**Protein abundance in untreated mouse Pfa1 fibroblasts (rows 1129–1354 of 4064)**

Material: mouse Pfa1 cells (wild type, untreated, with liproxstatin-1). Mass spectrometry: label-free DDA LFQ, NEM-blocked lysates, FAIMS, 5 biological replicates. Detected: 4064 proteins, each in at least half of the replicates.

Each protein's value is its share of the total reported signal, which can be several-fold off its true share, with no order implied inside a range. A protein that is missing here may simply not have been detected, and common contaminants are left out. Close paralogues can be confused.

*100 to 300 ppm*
symbol,protein name
Acot13,Acyl-coenzyme A thioesterase 13
Anxa11,Annexin A11
Atp6v0c,V-type proton ATPase 16 kDa proteolipid subunit c
Bin1,Myc box-dependent-interacting protein 1
Bzw2,eIF5-mimic protein 1
Col5a1,Collagen alpha-1(V) chain
Cpsf6,Cleavage and polyadenylation specificity factor subunit 6
Ddx19a,ATP-dependent RNA helicase DDX19A
Dnajb11,DnaJ homolog subfamily B member 11
Emilin1,EMILIN-1
Fundc2,FUN14 domain-containing protein 2
Ganab,Neutral alpha-glucosidase AB
Get3,ATPase GET3
Gnl2,Nucleolar GTP-binding protein 2
Hnrnpll,Heterogeneous nuclear ribonucleoprotein L-like
Hsd17b4,Peroxisomal multifunctional enzyme type 2
Lta4h,Leukotriene A-4 hydrolase
Magohb,Protein mago nashi homolog 2
Mdn1,Midasin
Metap2,Methionine aminopeptidase 2
Naa10,N-alpha-acetyltransferase 10
Naa25,"N-alpha-acetyltransferase 25, NatB auxiliary subunit"
Nhp2,H/ACA ribonucleoprotein complex subunit 2
Nomo1,BOS complex subunit NOMO1
Nup155,Nuclear pore complex protein Nup155
Pfdn6,Prefoldin subunit 6
Pgp,Glycerol-3-phosphate phosphatase
Phpt1,14 kDa phosphohistidine phosphatase
Plod3,Multifunctional procollagen lysine hydroxylase and glycosyltransferase LH3
Pop1,"Processing of precursor 1, ribonuclease P/MRP family, (S. cerevisiae)"
Pygb,"Glycogen phosphorylase, brain form"
Rabep1,Rab GTPase-binding effector protein 1
Raver1,Ribonucleoprotein PTB-binding 1
Rfc4,Replication factor C subunit 4
Rnps1,RNA-binding protein with serine-rich domain 1
Rpa1,Replication protein A 70 kDa DNA-binding subunit
Srp54,Signal recognition particle subunit SRP54
Ssrp1,FACT complex subunit SSRP1
Stam2,Signal transducing adapter molecule 2
Sugt1,Protein SGT1 homolog
Supt5h,Transcription elongation factor SPT5
Tbcb,Tubulin-folding cofactor B
Tor1aip1,Torsin-1A-interacting protein 1
Trnt1,"CCA tRNA nucleotidyltransferase 1, mitochondrial"
Uba3,NEDD8-activating enzyme E1 catalytic subunit
Uck2,Uridine-cytidine kinase 2
Usp9x,Ubiquitin carboxyl-terminal hydrolase 9X
Vps4b,Vacuolar protein sorting-associated protein 4B
Wdr36,WD repeat domain 36
Wdr46,WD repeat-containing protein 46
Zc3h15,Zinc finger CCCH domain-containing protein 15
Zpr1,Zinc finger protein ZPR1

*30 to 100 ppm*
symbol,description
Acin1,Apoptotic chromatin condensation inducer in the nucleus
Aco1,Cytoplasmic aconitate hydratase
Acot2/Acot1,"Acyl-coenzyme A thioesterase 2, mitochondrial"
Actr1a,Alpha-centractin
Actr1b,Beta-centractin
Agfg1,Arf-GAP domain and FG repeat-containing protein 1
Agfg2,Arf-GAP domain and FG repeat-containing protein 2
Agk,"Acylglycerol kinase, mitochondrial"
Ankrd17,Ankyrin repeat domain-containing protein 17
Anxa7,Annexin A7
Ap1s1,AP-1 complex subunit sigma-1A
Arf6,ADP-ribosylation factor 6
Arl6ip5,PRA1 family protein 3
Atp5mk,"ATP synthase F(0) complex subunit k, mitochondrial"
Atxn2,Ataxin-2
Bag3,BAG family molecular chaperone regulator 3
Bms1,"BMS1 homolog, ribosome assembly protein (Yeast)"
Bud31,Protein BUD31 homolog
Capn2,Calpain-2 catalytic subunit
Casp3,Caspase-3
Cdc5l,Cell division cycle 5-like protein
Cers2,Ceramide synthase 2
Clint1,Clathrin interactor 1
Clns1a,Methylosome subunit pICln
Cobll1,Cobl-like 1
Cox6c,Cytochrome c oxidase subunit 6C
Cox7a2,"Cytochrome c oxidase subunit 7A2, mitochondrial"
Csrp1,Cysteine and glycine-rich protein 1
Ctnna1,Catenin alpha-1
Ctnnd1,Catenin delta-1
Cux1,Homeobox protein cut-like
Cyfip1,Cytoplasmic FMR1-interacting protein 1
Dazap1,DAZ-associated protein 1
Ddx17,Probable ATP-dependent RNA helicase DDX17
Ddx20,Probable ATP-dependent RNA helicase DDX20
Ddx52,Probable ATP-dependent RNA helicase DDX52
Dhx37,DEAH (Asp-Glu-Ala-His) box polypeptide 37
Dnph1,5-hydroxymethyl-dUMP N-hydrolase
Dpp3,Dipeptidyl peptidase 3
Dynll2,"Dynein light chain 2, cytoplasmic"
Eif2b5,Translation initiation factor eIF2B subunit epsilon
Elp1,Elongator complex protein 1
Elp2,Elongator complex protein 2
Emc2,ER membrane protein complex subunit 2
Ephx1,Epoxide hydrolase 1
Esr1,Estrogen receptor
FAM120A,Constitutive coactivator of PPAR-gamma-like protein 1
Fam136a,Protein FAM136A
Fam50a,Protein FAM50A
Fbln2,Fibulin-2
Fgfr3,Fibroblast growth factor receptor 3
Fkbp2,Peptidyl-prolyl cis-trans isomerase FKBP2
Fmr1,Fragile X messenger ribonucleoprotein 1
Fth1,Ferritin heavy chain
Gapvd1,GTPase-activating protein and VPS9 domain-containing protein 1
Gatad2a,Transcriptional repressor p66 alpha
Gatad2b,Transcriptional repressor p66-beta
Gfpt1,Glutamine--fructose-6-phosphate aminotransferase [isomerizing] 1
Gfus,GDP-L-fucose synthase
Glrx5,"Glutaredoxin-related protein 5, mitochondrial"
Gnai3,Guanine nucleotide-binding protein G(i) subunit alpha-3
Gorasp2,Golgi reassembly-stacking protein 2
Gtse1,G2 and S phase-expressed protein 1
Hcfc1,Host cell factor 1
Hgs,Hepatocyte growth factor-regulated tyrosine kinase substrate
Hm13,Signal peptide peptidase
Hnrnpdl,Heterogeneous nuclear ribonucleoprotein D-like
Hnrnpr,Heterogeneous nuclear ribonucleoprotein Q
Hspa4l,Heat shock 70 kDa protein 4L
Ide,Insulin-degrading enzyme
Imp3,U3 small nucleolar ribonucleoprotein protein IMP3
Impdh1,Inosine-5'-monophosphate dehydrogenase 1
Ints12,Integrator complex subunit 12
Ipo4,Importin-4
Itga3,Integrin alpha-3
Itpa,Inosine triphosphate pyrophosphatase
Ivd,"Isovaleryl-CoA dehydrogenase, mitochondrial"
Kctd5,BTB/POZ domain-containing protein KCTD5
Klc1,Kinesin light chain 1
Krr1,KRR1 small subunit processome component homolog
Larp7,La-related protein 7
Lman2,Vesicular integral-membrane protein VIP36
Lsm4,U6 snRNA-associated Sm-like protein LSm4
Maged1,Melanoma-associated antigen D1
Me2,"NAD-dependent malic enzyme, mitochondrial"
Mrpl19,Large ribosomal subunit protein bL19m
Mrps31,Small ribosomal subunit protein mS31
Msh2,DNA mismatch repair protein Msh2
Myg1,MYG1 exonuclease
Ncln,BOS complex subunit NCLN
Nedd8,Ubiquitin-like protein NEDD8
Nfu1,"NFU1 iron-sulfur cluster scaffold homolog, mitochondrial"
Nherf1,Na(+)/H(+) exchange regulatory cofactor NHE-RF1
Nudcd1,NudC domain-containing protein 1
Nufip2,FMR1-interacting protein NUFIP2
Numa1,Nuclear mitotic apparatus protein 1
Nup133,Nuclear pore complex protein Nup133
Nup62,Nuclear pore glycoprotein p62
Nup88,Nuclear pore complex protein Nup88
Nup98,Nuclear pore complex protein Nup98-Nup96
Pacsin2,Protein kinase C and casein kinase substrate in neurons protein 2
Pafah1b1,Platelet-activating factor acetylhydrolase IB subunit beta
Pafah1b2,Platelet-activating factor acetylhydrolase IB subunit alpha2
Pdha1,"Pyruvate dehydrogenase E1 component subunit alpha, somatic form, mitochondrial"
Pdxdc1,Pyridoxal-dependent decarboxylase domain-containing protein 1
Pfdn1,Prefoldin subunit 1
Pfdn4,Prefoldin subunit 4
Pgrmc2,Membrane-associated progesterone receptor component 2
Pitpnb,Phosphatidylinositol transfer protein beta isoform
Pitrm1,"Presequence protease, mitochondrial"
Pnn,Pinin
Ppp1cb,Serine/threonine-protein phosphatase PP1-beta catalytic subunit
Ppp2r1b,Serine/threonine-protein phosphatase 2A 65 kDa regulatory subunit A beta isoform
Ppp3ca,Protein phosphatase 3 catalytic subunit alpha
Ppp6r1,Serine/threonine-protein phosphatase 6 regulatory subunit 1
Prdx3,"Thioredoxin-dependent peroxide reductase, mitochondrial"
Prpf6,Pre-mRNA-processing factor 6
Psmd8,26S proteasome non-ATPase regulatory subunit 8
Psmd9,26S proteasome non-ATPase regulatory subunit 9
Pspc1,Paraspeckle component 1
Pum1,Pumilio homolog 1
Pum3,Pumilio homolog 3
Pus1,Pseudouridylate synthase 1 homolog
Pus7,Pseudouridylate synthase 7 homolog
Pycr3,Pyrroline-5-carboxylate reductase 3
Rab10,Ras-related protein Rab-10
Rab18,Ras-related protein Rab-18
Rab8a,Ras-related protein Rab-8A
Racgap1,Rac GTPase-activating protein 1
Rbm25,RNA-binding protein 25
Rbm28,RNA-binding protein 28
Rfc2,Replication factor C subunit 2
Rheb,GTP-binding protein Rheb
Rrp9,U3 small nucleolar RNA-interacting protein 2
RTRAF,"RNA transcription, translation and transport factor protein"
Sacs,Sacsin
Samhd1,Deoxynucleoside triphosphate triphosphohydrolase SAMHD1
Samm50,Sorting and assembly machinery component 50 homolog
Sart1,U4/U6.U5 tri-snRNP-associated protein 1
Scaf11,SR-related CTD-associated factor 11
Sdhb,"Succinate dehydrogenase [ubiquinone] iron-sulfur subunit, mitochondrial"
Sf3b6,Splicing factor 3B subunit 6
Sfxn1,Sideroflexin-1
Sgpl1,Sphingosine-1-phosphate lyase 1
Sh3glb1,Endophilin-B1
Slc25a11,Mitochondrial 2-oxoglutarate/malate carrier protein
Smu1,WD40 repeat-containing protein SMU1
Snx1,Sorting nexin-1
Snx6,Sorting nexin-6
Sri,Sorcin
Srp72,Signal recognition particle subunit SRP72
Srpk1,SRSF protein kinase 1
Srsf9,Serine/arginine-rich splicing factor 9
Stk4,Serine/threonine-protein kinase 4
Stmn1,Stathmin
Suclg1,"Succinate--CoA ligase [ADP/GDP-forming] subunit alpha, mitochondrial"
Sumo1,Small ubiquitin-related modifier 1
Tbc1d15,TBC1 domain family member 15
Tbl1x,F-box-like/WD repeat-containing protein TBL1X
Tgm2,Protein-glutamine gamma-glutamyltransferase 2
Trmt1,tRNA (guanine(26)-N(2))-dimethyltransferase
Tsn,Translin
Ube2o,(E3-independent) E2 ubiquitin-conjugating enzyme UBE2O
Ubr4,E3 ubiquitin-protein ligase UBR4
Ufl1,E3 UFM1-protein ligase 1
Uqcr10,Cytochrome b-c1 complex subunit 9
Usp7,Ubiquitin carboxyl-terminal hydrolase 7
Vps26a,Vacuolar protein sorting-associated protein 26A
Wdr3,WD repeat-containing protein 3
Xpot,Exportin-T
Ykt6,Synaptobrevin homolog YKT6
Zfr,Zinc finger RNA-binding protein
Zmpste24,CAAX prenyl protease 1 homolog
Zwint,Outer kinetochore KNL1 complex subunit ZWINT